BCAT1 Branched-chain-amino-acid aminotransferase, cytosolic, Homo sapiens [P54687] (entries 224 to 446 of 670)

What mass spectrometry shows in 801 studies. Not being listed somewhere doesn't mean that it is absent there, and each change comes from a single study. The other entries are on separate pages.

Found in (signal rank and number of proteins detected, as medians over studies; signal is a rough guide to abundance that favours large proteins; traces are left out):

fibroblasts (Homo sapiens with human cytomegalovirus); rank 1700 of 6600 (1 study)
HPB-ALL cells; rank 1200 of 3200 (1 study)
Kasumi-1 cells; rank 1400 of 4500 (3 studies, 680 to 1700)
endothelial cells; rank 1400 of 4300 (1 study)
THP-1 macrophages; rank 1300 of 4000 (8 studies, middle half 1000 to 2200)
carotid artery; rank 980 of 2200 (1 study)
midbrain organoids; rank 1400 of 4400 (2 studies, 1200 to 1600)
RD cells (Homo sapiens with Enterovirus A71); rank 1100 of 2600 (1 study)
synovial membrane; rank 1800 of 7000 (1 study)
dermal fibroblasts; rank 1600 of 5300 (8 studies, middle half 1300 to 1900)
HL-60 cells; rank 1500 of 4800 (4 studies, 940 to 2000)
germinal vesicle oocytes; rank 1700 of 6000 (1 study)
BJ fibroblasts; rank 1100 of 2500 (1 study)
brainstem organoids; rank 1200 of 3000 (1 study)
HCA2 fibroblasts; rank 950 of 2000 (1 study)
ECRF24 cells; rank 1200 of 3300 (1 study)
tumor; rank 1700 of 6200 (1 study)
HFF-1 cells; rank 1500 of 4700 (4 studies, 1200 to 3700)
telencephalic organoids; rank 1700 of 5900 (1 study)
2-cell embryo; rank 1700 of 6100 (1 study)
HT-1080 cells; rank 1500 of 5000 (5 studies, 920 to 2100)
LS174T cells; rank 1500 of 4700 (2 studies, 860 to 2100)
SQ20B cells; rank 1200 of 3200 (1 study)
hTERT RPE-1 cells; rank 1900 of 7100 (3 studies, 740 to 2100)
skin fibroblasts; rank 1500 of 4500 (6 studies, 720 to 2500)
circulating osteoprogenitor cells; rank 1200 of 2900 (1 study)
HFF-1 cells (Homo sapiens with Monkeypox virus); rank 1200 of 3000 (1 study)
keratinocytes; rank 1500 of 4500 (2 studies, 1200 to 1800)
143B cells; rank 1500 of 4500 (1 study)
HEL cells; rank 1700 of 5500 (1 study)
ChiPS4 cells; rank 1400 of 3900 (1 study)
D283 Med cells; rank 2200 of 9600 (1 study)
SKM-1 cells; rank 1800 of 6000 (1 study)
H1299 cells; rank 2000 of 7500 (2 studies, 1500 to 2600)
stem cell-derived islets; rank 1600 of 4700 (1 study)
PSN1 cells; rank 2200 of 8900 (1 study)
cortical organoids; rank 1600 of 4800 (5 studies, 450 to 3300)
ovarian carcinoma; rank 1600 of 4400 (1 study)
NCI-H1650 cells; rank 1400 of 3300 (1 study)
AC16 cells (Homo sapiens with Severe acute respiratory syndrome coronavirus 2); rank 1600 of 4400 (1 study)
A431 cells; rank 1900 of 6200 (4 studies, 1300 to 4800)
AML cells; rank 1800 of 5700 (3 studies, 930 to 2100)
LX-2 cells; rank 2100 of 7300 (2 studies, 1300 to 2900)
CHLA-266 cells; rank 1300 of 2700 (1 study)
meibomian gland carcinoma cells; rank 1500 of 3800 (1 study)
THP-1 cells (Homo sapiens with Mycobacterium marinum); rank 1400 of 3100 (1 study)
A375 cells; rank 1900 of 6000 (12 studies, middle half 1500 to 3200)
HMC3 cells; rank 2200 of 8100 (2 studies, 1000 to 3400)
TEX cells; rank 2000 of 6800 (1 study)
Huh7 cells; rank 2200 of 7900 (6 studies, 1800 to 3300)
786-O cells; rank 1000 of 1600 (3 studies, 120 to 1100)
HepG2 cells; rank 2000 of 6700 (17 studies, middle half 1800 to 2200)
placenta; rank 1000 of 1600 (1 study)
N/TERT keratinocytes; rank 1700 of 4700 (1 study)
olfactory bulb; rank 1400 of 3000 (2 studies, 1100 to 1700)
hepatic stellate cells; rank 2000 of 6400 (1 study)
SCaBER cells; rank 1900 of 5400 (1 study)
brainstem; rank 1600 of 4000 (1 study)
Huh7 cells (Homo sapiens with Severe acute respiratory syndrome coronavirus 2); rank 2200 of 7600 (1 study)
SKOV3-IP1 cells; rank 2000 of 6300 (1 study)
PEER cells; rank 1500 of 3400 (1 study)
HEK293 cells; rank 2100 of 6500 (38 studies, middle half 1700 to 2900)
SW1710 cells; rank 1300 of 2500 (1 study)
CD4+ CAR-T cells; rank 1900 of 5100 (1 study)
293T cells; rank 1900 of 5400 (2 studies, 1400 to 2500)
JSQ-3 cells; rank 1500 of 3300 (1 study)
THP-1 cells; rank 1800 of 4800 (15 studies, middle half 1200 to 2600)
Calu-3 cells; rank 2300 of 7400 (1 study)
pancreatic tumor; rank 2400 of 8200 (2 studies, 1800 to 3100)
brain organoids (Homo sapiens with Oropouche virus); rank 1900 of 5200 (1 study)
aortic valve; rank 1600 of 3800 (1 study)
MDA-MB-436 cells; rank 1100 of 1600 (1 study)
T cells; rank 1800 of 4400 (3 studies, 1300 to 2800)
DAOY cells; rank 2100 of 5900 (2 studies, 930 to 3200)
MDA-MB-231 cells; rank 1900 of 5000 (26 studies, middle half 1600 to 2300)
RC-K8 cells; rank 2400 of 7800 (1 study)
NBL-S cells; rank 1700 of 3900 (1 study)
H4 cells; rank 1900 of 5100 (1 study)
Calu-3 cells (Homo sapiens with Severe acute respiratory syndrome coronavirus 2); rank 2300 of 7400 (1 study)
pleura; rank 2000 of 5500 (1 study)
SD-1 cells; rank 2100 of 5700 (1 study)
Caco-2 cells (Homo sapiens with Severe acute respiratory syndrome coronavirus 2); rank 1900 of 4900 (3 studies, 790 to 3000)
UM-UC-3 cells; rank 1800 of 4100 (2 studies, 1300 to 2200)
Flp-In T-REx 293 cells; rank 2500 of 8300 (1 study)
C1R cells; rank 1300 of 2200 (1 study)
brain; rank 1900 of 4700 (3 studies, 1600 to 3100)
pluripotent stem cells; rank 2100 of 5600 (1 study)
293T cells (Homo sapiens with Severe acute respiratory syndrome coronavirus 2); rank 2400 of 7600 (1 study)
BT40 cells; rank 1900 of 4600 (1 study)
hTERT-BJ-5ta fibroblasts; rank 1400 of 2300 (1 study)
urothelial cells; rank 2500 of 7500 (1 study)
DKFZ-BT40 cells; rank 2200 of 5600 (1 study)
LM2 cells; rank 2500 of 7400 (1 study)
U1 cells (Homo sapiens with Human immunodeficiency virus 1); rank 2300 of 6400 (1 study)
exocrine pancreas parenchyma; rank 1400 of 2500 (1 study)
thymus; rank 1600 of 3100 (1 study)
lymphoblastoid cells; rank 1700 of 3600 (2 studies, 1100 to 2400)
HEK293T cells; rank 2200 of 5700 (36 studies, middle half 1700 to 2700)
brown adipocytes; rank 1600 of 3100 (1 study)
T-REx-293 cells; rank 2500 of 7100 (2 studies, 2100 to 2800)
Huh7 cells (Homo sapiens with SARS coronavirus); rank 2400 of 6500 (1 study)
leukemic stem/progenitor cells; rank 2600 of 7800 (1 study)
MFM223 and MDA-MB-231 cells; rank 2500 of 6900 (1 study)
SGBS preadipocytes; rank 1500 of 2600 (1 study)
CD8+ T cells; rank 1600 of 2900 (1 study)
frontal cortex; rank 1900 of 4100 (3 studies, 1700 to 1900)
naive pluripotent stem cells; rank 2000 of 4300 (1 study)
lung adenocarcinoma cells; rank 2500 of 7100 (2 studies, 1900 to 3200)
urothelial cells (Homo sapiens with BK polyomavirus); rank 2600 of 7500 (1 study)
SEM cells; rank 2700 of 8100 (1 study)
CD34+ hematopoietic stem/progenitor cells; rank 2600 of 7000 (1 study)
ERα-CALUX cells; rank 2100 of 4700 (1 study)
CD34+ bone marrow cells; rank 2000 of 4100 (1 study)
Huh7 cells (Homo sapiens with MERS coronavirus); rank 2600 of 6900 (1 study)
monocytes; rank 1700 of 2900 (2 studies, 1500 to 1800)
SCC13 cells; rank 2100 of 4400 (1 study)
hippocampus; rank 2100 of 4700 (2 studies, 1800 to 2500)
stem cell-derived cardiomyocyte aggregates; rank 2000 of 4000 (1 study)
WPMY-1 cells; rank 1700 of 3100 (1 study)
organotypic epidermis; rank 2600 of 6700 (1 study)
OCI-Ly1 cells; rank 2800 of 7900 (1 study)
cortical neurons; rank 1500 of 2200 (1 study)
paraganglioma; rank 1900 of 3500 (1 study)
pluripotent stem cell-derived neurons; rank 2000 of 4100 (1 study)
liver sinusoidal endothelial cells; rank 2600 of 6800 (1 study)
HPNE cells; rank 2200 of 4900 (1 study)
dermal microvascular endothelial cells; rank 2600 of 6700 (2 studies, 810 to 4400)
fibroblasts (Homo sapiens with Murine respirovirus); rank 2700 of 7300 (1 study)
skeletal muscle myotubes; rank 1900 of 3400 (2 studies, 1600 to 2100)
hESC-derived organoids; rank 2700 of 7200 (1 study)
LGG275 astrocytoma cells; rank 2400 of 5300 (1 study)
THP-1 macrophages (Homo sapiens with Vaccinia virus); rank 2800 of 7200 (1 study)
U-937 cells; rank 2500 of 6100 (4 studies, 850 to 3000)
OECM-1 cells; rank 2700 of 6700 (1 study)
urothelial tumor cells; rank 2000 of 3700 (1 study)
pancreatic islets; rank 2200 of 4700 (3 studies, 370 to 2300)
ML-2 cells; rank 2500 of 5800 (1 study)
lung tumor; rank 2500 of 5700 (4 studies, 2300 to 3600)
CA1 region of hippocampus; rank 2400 of 5300 (1 study)
entorhinal cortex; rank 2300 of 4800 (1 study)
OCI-AML2 cells; rank 2400 of 5200 (2 studies, 1400 to 3400)
Huh-7 Lunet cells; rank 1700 of 2700 (1 study)
high-grade glioma; rank 1900 of 3500 (2 studies, 1300 to 2600)
dentate gyrus; rank 2300 of 4900 (1 study)
sensorimotor cortex; rank 1900 of 3200 (1 study)
1BR3-hTERT cells; rank 2900 of 7400 (1 study)
white matter; rank 2800 of 6900 (1 study)
neurons; rank 2500 of 5800 (1 study)
cancer cell lines; rank 2900 of 7300 (1 study)
fibroblasts; rank 2800 of 6800 (5 studies, 1100 to 3300)
iPSC-derived microglia; rank 2700 of 6700 (2 studies, 2400 to 3100)
double-positive cells; rank 2600 of 5800 (1 study)
temporal cortex; rank 2400 of 4800 (2 studies, 2100 to 2600)
A431/CCKBR cells; rank 2000 of 3500 (1 study)
liver metastasis; rank 2900 of 7000 (1 study)
cerebral cortex; rank 2600 of 5600 (3 studies, 1900 to 3000)
MM6 cells; rank 2600 of 5900 (1 study)
monocytes (Homo sapiens with Zika virus); rank 1800 of 2800 (1 study)
mature monocyte-derived dendritic cells; rank 2200 of 3800 (1 study)
bone marrow stromal stem cells; rank 2100 of 3700 (1 study)
HUVEC-CS cells; rank 2700 of 5900 (1 study)
ACH-3P cells; rank 1800 of 2600 (1 study)
BT-549 cells; rank 2800 of 6100 (2 studies, 2300 to 3300)
pancreatic stroma; rank 2600 of 5300 (1 study)
temporal lobe; rank 2200 of 3800 (1 study)
MV4-11 cells; rank 2900 of 6700 (5 studies, 2000 to 4600)
Capan-2 cells; rank 2200 of 3700 (2 studies, 1700 to 2700)
RH36 cells; rank 2400 of 4300 (1 study)
medulloblastoma; rank 3200 of 7700 (2 studies, 1500 to 4800)
medulla oblongata; rank 2000 of 2900 (1 study)
Mono-Mac-6 cells; rank 2800 of 6000 (1 study)
SF188 cells; rank 1900 of 2800 (1 study)
OVCAR-3 cells; rank 3400 of 8700 (2 studies, 1700 to 5100)
EGI-1 cells; rank 2800 of 5800 (1 study)
pancreatic duct-like organoids; rank 2600 of 5200 (2 studies, 2500 to 2800)
NCI-H1975 cells; rank 3300 of 7900 (1 study)
chronic lymphocytic leukemia cells; rank 2000 of 3000 (1 study)
BT-474 cells; rank 2600 of 4800 (1 study)
T47D cells; rank 2600 of 4800 (1 study)
EOL-1 cells; rank 2900 of 5900 (1 study)
perirhinal cortex; rank 2600 of 4900 (1 study)
premotor cortex; rank 2300 of 3700 (1 study)
mammary epithelial and breast cancer cell lines; rank 2500 of 4300 (1 study)
cardiac organoids; rank 3100 of 6600 (1 study)
prefrontal cortex; rank 3600 of 8500 (1 study)
lung; rank 3600 of 8800 (3 studies, 2000 to 3700)
middle temporal gyrus; rank 2200 of 3200 (1 study)
glioblastoma tumor; rank 2200 of 3100 (1 study)
HFFF-TERT fibroblasts (Homo sapiens with Human betaherpesvirus 5); rank 3300 of 7000 (2 studies, 2700 to 3800)
SK-HEP-1 cells; rank 2400 of 3600 (1 study)
HMEC-1 cells; rank 2300 of 3300 (1 study)
mesangial cells; rank 3200 of 6800 (1 study)
acute myeloid leukemia cells; rank 2600 of 4300 (1 study)
HEK293A cells; rank 2600 of 4400 (1 study)
low-grade serous ovarian carcinoma cell lines; rank 2900 of 5500 (1 study)
HepAD38 cells; rank 2600 of 4400 (1 study)
HaCaT cells; rank 3600 of 8400 (3 studies, 2000 to 3700)
breast; rank 3400 of 7300 (1 study)
MM1 cells; rank 3100 of 5900 (1 study)
cultured adipocytes; rank 3100 of 6000 (1 study)
Huh7 xenograft tumor (Homo sapiens with Mus musculus); rank 2700 of 4400 (1 study)
cerebellum; rank 2400 of 3500 (2 studies, 2300 to 2500)
HFFF2 cells (Homo sapiens with Human betaherpesvirus 5); rank 3400 of 6800 (1 study)
valve interstitial cells; rank 3600 of 7600 (1 study)
A549 cells (Homo sapiens with Influenza A virus); rank 3400 of 6800 (2 studies, 3100 to 3700)
HEK293T cells (Homo sapiens with Severe acute respiratory syndrome coronavirus 2); rank 3000 of 5200 (1 study)
KYSE-270 cells; rank 3800 of 8300 (1 study)
CD8+ CAR-T cells; rank 3300 of 6400 (1 study)
bladder cancer cell lines; rank 2900 of 4900 (1 study)
urothelial tumoroids; rank 2600 of 3800 (1 study)
CD4+ T cells; rank 3700 of 7700 (2 studies, 3200 to 4200)
MUTZ-3 cells; rank 2700 of 4200 (1 study)
astrocytes; rank 3000 of 4800 (2 studies, 2200 to 3700)
Hs 578T cells; rank 3300 of 5600 (2 studies, 3200 to 3300)
A549 cells; rank 3800 of 7700 (8 studies, middle half 3100 to 4100)
HaCaT cells (Homo sapiens with Human alphaherpesvirus 1); rank 3500 of 6600 (1 study)
A549-ACE2 cells (Homo sapiens with Severe acute respiratory syndrome coronavirus 2); rank 3300 of 5700 (2 studies, 2600 to 4000)
A-498 cells; rank 3200 of 5300 (2 studies, 2200 to 4300)
metastatic pancreatic ductal adenocarcinoma tumor; rank 3700 of 7000 (1 study)
A549-ACE2 cells; rank 3400 of 5700 (2 studies, 2400 to 4300)
K029A cells; rank 3500 of 6300 (1 study)
DKFZ-BT66 cells; rank 3400 of 5700 (1 study)
SNU-423 cells; rank 3700 of 6600 (1 study)